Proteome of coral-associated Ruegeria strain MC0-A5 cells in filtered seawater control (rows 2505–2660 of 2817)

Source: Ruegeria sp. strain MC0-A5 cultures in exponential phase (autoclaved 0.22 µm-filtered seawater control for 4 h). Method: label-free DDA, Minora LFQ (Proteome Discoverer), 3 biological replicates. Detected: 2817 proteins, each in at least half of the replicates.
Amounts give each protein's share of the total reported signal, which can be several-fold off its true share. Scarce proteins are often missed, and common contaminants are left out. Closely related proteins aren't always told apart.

{"rank": 2505, "id": "A5_02485", "name": "Osmolarity sensor protein EnvZ", "share (ppm)": 6.5, "detected_in": "3/3"}
{"rank": 2506, "id": "A5_01229", "name": "Prolyl-tRNA editing protein ProX", "share (ppm)": 6.5, "detected_in": "3/3"}
{"rank": 2507, "id": "B4_00167", "name": "50S ribosomal protein L1", "share (ppm)": 6.5, "detected_in": "3/3"}
{"rank": 2508, "id": "A5_02077", "name": "Ribose-5-phosphate isomerase B", "share (ppm)": 6.5, "detected_in": "2/3"}
{"rank": 2509, "id": "B4_02936", "name": "hypothetical protein", "share (ppm)": 6.5, "detected_in": "3/3"}
{"rank": 2510, "id": "A5_02592", "name": "hypothetical protein", "share (ppm)": 6.5, "detected_in": "2/3"}
{"rank": 2511, "id": "B4_03974", "name": "hypothetical protein", "share (ppm)": 6.4, "detected_in": "2/3"}
{"rank": 2512, "id": "B4_03631", "name": "HTH-type transcriptional repressor RspR", "share (ppm)": 6.4, "detected_in": "3/3"}
{"rank": 2513, "id": "BG7_02907", "name": "Putative NAD(P)H nitroreductase YdjA", "share (ppm)": 6.4, "detected_in": "2/3"}
{"rank": 2514, "id": "A5_00322", "name": "hypothetical protein", "share (ppm)": 6.4, "detected_in": "2/3"}
{"rank": 2515, "id": "A5_02275", "name": "Dimethylsulfonioproprionate demethylase DmdA", "share (ppm)": 6.4, "detected_in": "2/3"}
{"rank": 2516, "id": "B4_04319", "name": "hypothetical protein", "share (ppm)": 6.4, "detected_in": "2/3"}
{"rank": 2517, "id": "B4_00164", "name": "L-lactate dehydrogenase", "share (ppm)": 6.4, "detected_in": "2/3"}
{"rank": 2518, "id": "A5_01198", "name": "Long-chain-fatty-acid--CoA ligase", "share (ppm)": 6.4, "detected_in": "3/3"}
{"rank": 2519, "id": "A5_01611", "name": "hypothetical protein", "share (ppm)": 6.4, "detected_in": "3/3"}
{"rank": 2520, "id": "B4_03496", "name": "Bifunctional purine biosynthesis protein PurH", "share (ppm)": 6.4, "detected_in": "2/3"}
{"rank": 2521, "id": "A5_00849", "name": "hypothetical protein", "share (ppm)": 6.4, "detected_in": "2/3"}
{"rank": 2522, "id": "B4_04272", "name": "hypothetical protein", "share (ppm)": 6.4, "detected_in": "3/3"}
{"rank": 2523, "id": "B4_03411", "name": "Acyl-CoA dehydrogenase", "share (ppm)": 6.3, "detected_in": "3/3"}
{"rank": 2524, "id": "A5_00876", "name": "Cytochrome c-552", "share (ppm)": 6.3, "detected_in": "2/3"}
{"rank": 2525, "id": "A5_01492", "name": "putative isomerase YddE", "share (ppm)": 6.3, "detected_in": "2/3"}
{"rank": 2526, "id": "BG7_02150", "name": "hypothetical protein", "share (ppm)": 6.3, "detected_in": "3/3"}
{"rank": 2527, "id": "BG7_02262", "name": "Protein translocase subunit SecA", "share (ppm)": 6.3, "detected_in": "2/3"}
{"rank": 2528, "id": "B4_01711", "name": "hypothetical protein", "share (ppm)": 6.3, "detected_in": "3/3"}
{"rank": 2529, "id": "BG7_01430", "name": "hypothetical protein", "share (ppm)": 6.2, "detected_in": "2/3"}
{"rank": 2530, "id": "B4_02532", "name": "Cytochrome c biogenesis ATP-binding export protein CcmA", "share (ppm)": 6.2, "detected_in": "2/3"}
{"rank": 2531, "id": "A5_02080", "name": "Adaptive-response sensory-kinase SasA", "share (ppm)": 6.2, "detected_in": "2/3"}
{"rank": 2532, "id": "A5_04072", "name": "hypothetical protein", "share (ppm)": 6.2, "detected_in": "2/3"}
{"rank": 2533, "id": "A5_02015", "name": "HTH-type transcriptional regulator RutR", "share (ppm)": 6.2, "detected_in": "2/3"}
{"rank": 2534, "id": "B4_03914", "name": "Purine nucleoside phosphorylase DeoD-type", "share (ppm)": 6.2, "detected_in": "3/3"}
{"rank": 2535, "id": "BG7_00850", "name": "Imidazoleglycerol-phosphate dehydratase", "share (ppm)": 6.2, "detected_in": "3/3"}
{"rank": 2536, "id": "B4_00892", "name": "HTH-type transcriptional regulator RafR", "share (ppm)": 6.1, "detected_in": "3/3"}
{"rank": 2537, "id": "A5_03760", "name": "putative ABC transporter ATP-binding protein YadG", "share (ppm)": 6.1, "detected_in": "3/3"}
{"rank": 2538, "id": "B4_02984", "name": "hypothetical protein", "share (ppm)": 6.1, "detected_in": "3/3"}
{"rank": 2539, "id": "BG7_04174", "name": "hypothetical protein", "share (ppm)": 6.1, "detected_in": "2/3"}
{"rank": 2540, "id": "B4_04592", "name": "Nitrous-oxide reductase", "share (ppm)": 6.1, "detected_in": "3/3"}
{"rank": 2541, "id": "B4_04811", "name": "putative aminopeptidase", "share (ppm)": 6.1, "detected_in": "3/3"}
{"rank": 2542, "id": "B4_02205", "name": "hypothetical protein", "share (ppm)": 6.1, "detected_in": "2/3"}
{"rank": 2543, "id": "A5_03633", "name": "ATP-dependent RecD-like DNA helicase", "share (ppm)": 6.1, "detected_in": "3/3"}
{"rank": 2544, "id": "A5_02305", "name": "hypothetical protein", "share (ppm)": 6.1, "detected_in": "3/3"}
{"rank": 2545, "id": "BG7_02147", "name": "hypothetical protein", "share (ppm)": 6, "detected_in": "3/3"}
{"rank": 2546, "id": "B4_02263", "name": "hypothetical protein", "share (ppm)": 6, "detected_in": "2/3"}
{"rank": 2547, "id": "A5_01497", "name": "Leucine-responsive regulatory protein", "share (ppm)": 6, "detected_in": "3/3"}
{"rank": 2548, "id": "A5_03221", "name": "3-deoxy-D-manno-octulosonic acid transferase", "share (ppm)": 6, "detected_in": "3/3"}
{"rank": 2549, "id": "A5_03473", "name": "S-(hydroxymethyl)mycothiol dehydrogenase", "share (ppm)": 6, "detected_in": "3/3"}
{"rank": 2550, "id": "A5_02074", "name": "putative ABC transporter ATP-binding protein YheS", "share (ppm)": 6, "detected_in": "3/3"}
{"rank": 2551, "id": "A5_03510", "name": "HTH-type transcriptional regulator BetI", "share (ppm)": 6, "detected_in": "3/3"}
{"rank": 2552, "id": "B4_00619", "name": "Vitamin B12 transporter BtuB", "share (ppm)": 6, "detected_in": "3/3"}
{"rank": 2553, "id": "A5_02055", "name": "hypothetical protein", "share (ppm)": 6, "detected_in": "2/3"}
{"rank": 2554, "id": "BG7_02089", "name": "hypothetical protein", "share (ppm)": 6, "detected_in": "2/3"}
{"rank": 2555, "id": "B4_04483", "name": "Periplasmic nitrate reductase", "share (ppm)": 5.9, "detected_in": "2/3"}
{"rank": 2556, "id": "B4_01912", "name": "1,2-epoxyphenylacetyl-CoA isomerase", "share (ppm)": 5.9, "detected_in": "2/3"}
{"rank": 2557, "id": "BG7_01364", "name": "hypothetical protein", "share (ppm)": 5.9, "detected_in": "3/3"}
{"rank": 2558, "id": "B4_00189", "name": "50S ribosomal protein L4", "share (ppm)": 5.9, "detected_in": "3/3"}
{"rank": 2559, "id": "BG7_03293", "name": "hypothetical protein", "share (ppm)": 5.9, "detected_in": "3/3"}
{"rank": 2560, "id": "B4_01662", "name": "hypothetical protein", "share (ppm)": 5.9, "detected_in": "3/3"}
{"rank": 2561, "id": "A5_01032", "name": "Tryptophan decarboxylase", "share (ppm)": 5.9, "detected_in": "2/3"}
{"rank": 2562, "id": "BG7_03009", "name": "hypothetical protein", "share (ppm)": 5.9, "detected_in": "3/3"}
{"rank": 2563, "id": "BG7_01342", "name": "Phosphoenolpyruvate carboxykinase (ATP)", "share (ppm)": 5.9, "detected_in": "3/3"}
{"rank": 2564, "id": "BG7_02699", "name": "50S ribosomal protein L6", "share (ppm)": 5.8, "detected_in": "3/3"}
{"rank": 2565, "id": "B4_03604", "name": "HTH-type transcriptional repressor CytR", "share (ppm)": 5.8, "detected_in": "2/3"}
{"rank": 2566, "id": "BG7_02092", "name": "Ribosomal silencing factor RsfS", "share (ppm)": 5.8, "detected_in": "3/3"}
{"rank": 2567, "id": "A5_01296", "name": "Adaptive-response sensory-kinase SasA", "share (ppm)": 5.8, "detected_in": "3/3"}
{"rank": 2568, "id": "A5_03409", "name": "putative protein YcjX", "share (ppm)": 5.8, "detected_in": "3/3"}
{"rank": 2569, "id": "A5_00399", "name": "hypothetical protein", "share (ppm)": 5.8, "detected_in": "3/3"}
{"rank": 2570, "id": "B4_04514", "name": "Adenine deaminase", "share (ppm)": 5.8, "detected_in": "3/3"}
{"rank": 2571, "id": "BG7_03618", "name": "hypothetical protein", "share (ppm)": 5.8, "detected_in": "2/3"}
{"rank": 2572, "id": "B4_02028", "name": "2,5-dichloro-2,5-cyclohexadiene-1,4-diol dehydrogenase", "share (ppm)": 5.8, "detected_in": "3/3"}
{"rank": 2573, "id": "B4_03046", "name": "hypothetical protein", "share (ppm)": 5.7, "detected_in": "3/3"}
{"rank": 2574, "id": "B4_01716", "name": "Inosine-5'-monophosphate dehydrogenase", "share (ppm)": 5.7, "detected_in": "2/3"}
{"rank": 2575, "id": "A5_00384", "name": "tRNA threonylcarbamoyladenosine biosynthesis protein TsaE", "share (ppm)": 5.7, "detected_in": "2/3"}
{"rank": 2576, "id": "A5_01642", "name": "hypothetical protein", "share (ppm)": 5.7, "detected_in": "2/3"}
{"rank": 2577, "id": "A5_01150", "name": "hypothetical protein", "share (ppm)": 5.7, "detected_in": "3/3"}
{"rank": 2578, "id": "A5_01341", "name": "hypothetical protein", "share (ppm)": 5.7, "detected_in": "3/3"}
{"rank": 2579, "id": "A5_03602", "name": "Deoxyuridine 5'-triphosphate nucleotidohydrolase", "share (ppm)": 5.7, "detected_in": "3/3"}
{"rank": 2580, "id": "A5_03740", "name": "hypothetical protein", "share (ppm)": 5.7, "detected_in": "3/3"}
{"rank": 2581, "id": "B4_02493", "name": "Protein YceI", "share (ppm)": 5.7, "detected_in": "2/3"}
{"rank": 2582, "id": "B4_00076", "name": "Glutathione hydrolase-like YwrD proenzyme", "share (ppm)": 5.7, "detected_in": "3/3"}
{"rank": 2583, "id": "B4_02877", "name": "HTH-type transcriptional regulator CynR", "share (ppm)": 5.6, "detected_in": "2/3"}
{"rank": 2584, "id": "B4_01763", "name": "hypothetical protein", "share (ppm)": 5.6, "detected_in": "3/3"}
{"rank": 2585, "id": "A5_02270", "name": "Methanethiol oxidase", "share (ppm)": 5.6, "detected_in": "2/3"}
{"rank": 2586, "id": "A5_02647", "name": "hypothetical protein", "share (ppm)": 5.6, "detected_in": "2/3"}
{"rank": 2587, "id": "A5_00409", "name": "Glutamate--isopropylamine ligase", "share (ppm)": 5.6, "detected_in": "3/3"}
{"rank": 2588, "id": "A5_01510", "name": "Beta-ketodecanoyl-[acyl-carrier-protein] synthase", "share (ppm)": 5.6, "detected_in": "2/3"}
{"rank": 2589, "id": "B4_01934", "name": "Fumarate hydratase class II", "share (ppm)": 5.6, "detected_in": "3/3"}
{"rank": 2590, "id": "BG7_01522", "name": "Histidine--tRNA ligase", "share (ppm)": 5.6, "detected_in": "2/3"}
{"rank": 2591, "id": "BG7_00257", "name": "Glyceraldehyde-3-phosphate dehydrogenase", "share (ppm)": 5.6, "detected_in": "2/3"}
{"rank": 2592, "id": "B4_02989", "name": "Transcriptional regulatory protein CreB", "share (ppm)": 5.6, "detected_in": "3/3"}
{"rank": 2593, "id": "A5_00388", "name": "RecBCD enzyme subunit RecB", "share (ppm)": 5.6, "detected_in": "3/3"}
{"rank": 2594, "id": "BG7_02019", "name": "putative protein kinase UbiB", "share (ppm)": 5.6, "detected_in": "3/3"}
{"rank": 2595, "id": "A5_00529", "name": "DNA-binding protein HU", "share (ppm)": 5.6, "detected_in": "3/3"}
{"rank": 2596, "id": "B4_03857", "name": "3-oxoacyl-[acyl-carrier-protein] reductase FabG", "share (ppm)": 5.5, "detected_in": "2/3"}
{"rank": 2597, "id": "B4_03143", "name": "Dihydroanticapsin 7-dehydrogenase", "share (ppm)": 5.5, "detected_in": "2/3"}
{"rank": 2598, "id": "B4_02161", "name": "Indole-3-glycerol phosphate synthase", "share (ppm)": 5.5, "detected_in": "3/3"}
{"rank": 2599, "id": "B4_01891", "name": "Transketolase", "share (ppm)": 5.5, "detected_in": "2/3"}
{"rank": 2600, "id": "B4_02180", "name": "Osmolarity sensor protein EnvZ", "share (ppm)": 5.5, "detected_in": "2/3"}
{"rank": 2601, "id": "B4_00415", "name": "hypothetical protein", "share (ppm)": 5.5, "detected_in": "3/3"}
{"rank": 2602, "id": "BG7_04309", "name": "hypothetical protein", "share (ppm)": 5.5, "detected_in": "2/3"}
{"rank": 2603, "id": "BG7_00451", "name": "Oligoendopeptidase F, plasmid", "share (ppm)": 5.4, "detected_in": "3/3"}
{"rank": 2604, "id": "A5_02354", "name": "3-dehydroquinate dehydratase", "share (ppm)": 5.4, "detected_in": "3/3"}
{"rank": 2605, "id": "A5_02288", "name": "Lipid-A-disaccharide synthase", "share (ppm)": 5.4, "detected_in": "3/3"}
{"rank": 2606, "id": "B4_01469", "name": "hypothetical protein", "share (ppm)": 5.4, "detected_in": "2/3"}
{"rank": 2607, "id": "BG7_03121", "name": "hypothetical protein", "share (ppm)": 5.4, "detected_in": "2/3"}
{"rank": 2608, "id": "A5_02211", "name": "hypothetical protein", "share (ppm)": 5.4, "detected_in": "2/3"}
{"rank": 2609, "id": "B4_01030", "name": "putative HTH-type transcriptional regulator", "share (ppm)": 5.4, "detected_in": "2/3"}
{"rank": 2610, "id": "B4_01130", "name": "DNA repair protein RecN", "share (ppm)": 5.4, "detected_in": "2/3"}
{"rank": 2611, "id": "A5_02652", "name": "Metalloprotease LoiP", "share (ppm)": 5.4, "detected_in": "3/3"}
{"rank": 2612, "id": "B4_00893", "name": "hypothetical protein", "share (ppm)": 5.3, "detected_in": "2/3"}
{"rank": 2613, "id": "B4_03013", "name": "GTP pyrophosphokinase rsh", "share (ppm)": 5.3, "detected_in": "2/3"}
{"rank": 2614, "id": "B4_00618", "name": "hypothetical protein", "share (ppm)": 5.3, "detected_in": "2/3"}
{"rank": 2615, "id": "A5_01994", "name": "Lysophospholipase L2", "share (ppm)": 5.2, "detected_in": "2/3"}
{"rank": 2616, "id": "B4_02057", "name": "3-oxoacyl-[acyl-carrier-protein] synthase 2", "share (ppm)": 5.2, "detected_in": "2/3"}
{"rank": 2617, "id": "BG7_04233", "name": "Glucose-1-phosphate thymidylyltransferase 2", "share (ppm)": 5.2, "detected_in": "3/3"}
{"rank": 2618, "id": "A5_01310", "name": "DNA topoisomerase 4 subunit A", "share (ppm)": 5.2, "detected_in": "2/3"}
{"rank": 2619, "id": "A5_00960", "name": "hypothetical protein", "share (ppm)": 5.1, "detected_in": "2/3"}
{"rank": 2620, "id": "B4_03791", "name": "hypothetical protein", "share (ppm)": 5.1, "detected_in": "2/3"}
{"rank": 2621, "id": "A5_03469", "name": "2-(acetamidomethylene)succinate hydrolase", "share (ppm)": 5.1, "detected_in": "3/3"}
{"rank": 2622, "id": "A5_02561", "name": "Protein-L-isoaspartate O-methyltransferase", "share (ppm)": 5.1, "detected_in": "3/3"}
{"rank": 2623, "id": "B4_02630", "name": "Disulfide-bond oxidoreductase YfcG", "share (ppm)": 5.1, "detected_in": "2/3"}
{"rank": 2624, "id": "BG7_01269", "name": "3-oxoacyl-[acyl-carrier-protein] synthase 1", "share (ppm)": 5.1, "detected_in": "3/3"}
{"rank": 2625, "id": "BG7_01237", "name": "50S ribosomal protein L25", "share (ppm)": 5.1, "detected_in": "2/3"}
{"rank": 2626, "id": "A5_01570", "name": "Glutathione transport system permease protein GsiC", "share (ppm)": 5, "detected_in": "2/3"}
{"rank": 2627, "id": "B4_02117", "name": "hypothetical protein", "share (ppm)": 5, "detected_in": "3/3"}
{"rank": 2628, "id": "B4_00247", "name": "Respiratory nitrate reductase 1 alpha chain", "share (ppm)": 5, "detected_in": "3/3"}
{"rank": 2629, "id": "B4_03945", "name": "hypothetical protein", "share (ppm)": 5, "detected_in": "2/3"}
{"rank": 2630, "id": "B4_01936", "name": "hypothetical protein", "share (ppm)": 5, "detected_in": "2/3"}
{"rank": 2631, "id": "BG7_04460", "name": "hypothetical protein", "share (ppm)": 5, "detected_in": "3/3"}
{"rank": 2632, "id": "BG7_02232", "name": "hypothetical protein", "share (ppm)": 5, "detected_in": "2/3"}
{"rank": 2633, "id": "BG7_03457", "name": "Exodeoxyribonuclease III", "share (ppm)": 4.9, "detected_in": "3/3"}
{"rank": 2634, "id": "A5_00470", "name": "hypothetical protein", "share (ppm)": 4.9, "detected_in": "3/3"}
{"rank": 2635, "id": "B4_04835", "name": "hypothetical protein", "share (ppm)": 4.9, "detected_in": "3/3"}
{"rank": 2636, "id": "BG7_00207", "name": "hypothetical protein", "share (ppm)": 4.9, "detected_in": "2/3"}
{"rank": 2637, "id": "BG7_01151", "name": "Metalloprotease TldD", "share (ppm)": 4.9, "detected_in": "2/3"}
{"rank": 2638, "id": "B4_05343", "name": "hypothetical protein", "share (ppm)": 4.9, "detected_in": "2/3"}
{"rank": 2639, "id": "A5_04328", "name": "Hippurate hydrolase", "share (ppm)": 4.9, "detected_in": "3/3"}
{"rank": 2640, "id": "B4_04002", "name": "Tetracenomycin-F1 monooxygenase", "share (ppm)": 4.8, "detected_in": "2/3"}
{"rank": 2641, "id": "B4_03735", "name": "hypothetical protein", "share (ppm)": 4.8, "detected_in": "3/3"}
{"rank": 2642, "id": "B4_03946", "name": "Ribosomal RNA small subunit methyltransferase I", "share (ppm)": 4.8, "detected_in": "2/3"}
{"rank": 2643, "id": "A5_04049", "name": "L-cysteate sulfo-lyase", "share (ppm)": 4.8, "detected_in": "3/3"}
{"rank": 2644, "id": "B4_03811", "name": "Dihydroorotase-like protein", "share (ppm)": 4.8, "detected_in": "2/3"}
{"rank": 2645, "id": "B4_04086", "name": "hypothetical protein", "share (ppm)": 4.8, "detected_in": "2/3"}
{"rank": 2646, "id": "BG7_03993", "name": "hypothetical protein", "share (ppm)": 4.8, "detected_in": "2/3"}
{"rank": 2647, "id": "BG7_01062", "name": "Biotin carboxylase", "share (ppm)": 4.8, "detected_in": "2/3"}
{"rank": 2648, "id": "A5_00574", "name": "hypothetical protein", "share (ppm)": 4.8, "detected_in": "2/3"}
{"rank": 2649, "id": "BG7_01411", "name": "hypothetical protein", "share (ppm)": 4.8, "detected_in": "3/3"}
{"rank": 2650, "id": "B4_02975", "name": "hypothetical protein", "share (ppm)": 4.7, "detected_in": "3/3"}
{"rank": 2651, "id": "B4_03442", "name": "hypothetical protein", "share (ppm)": 4.7, "detected_in": "3/3"}
{"rank": 2652, "id": "A5_04106", "name": "Type I secretion system ATP-binding protein PrsD", "share (ppm)": 4.7, "detected_in": "3/3"}
{"rank": 2653, "id": "A5_03931", "name": "hypothetical protein", "share (ppm)": 4.7, "detected_in": "2/3"}
{"rank": 2654, "id": "BG7_02965", "name": "4-hydroxybenzoyl-CoA reductase subunit alpha", "share (ppm)": 4.7, "detected_in": "2/3"}
{"rank": 2655, "id": "B4_02893", "name": "Integration host factor subunit beta", "share (ppm)": 4.7, "detected_in": "2/3"}
{"rank": 2656, "id": "BG7_03694", "name": "hypothetical protein", "share (ppm)": 4.7, "detected_in": "2/3"}
{"rank": 2657, "id": "B4_01312", "name": "Poly(3-hydroxyalkanoate) polymerase subunit PhaC", "share (ppm)": 4.7, "detected_in": "2/3"}
{"rank": 2658, "id": "A5_04058", "name": "2-dehydro-3-deoxy-6-phosphogalactonate aldolase", "share (ppm)": 4.7, "detected_in": "2/3"}
{"rank": 2659, "id": "B4_03836", "name": "Sulfur carrier protein FdhD", "share (ppm)": 4.7, "detected_in": "3/3"}
{"rank": 2660, "id": "BG7_03675", "name": "hypothetical protein", "share (ppm)": 4.6, "detected_in": "2/3"}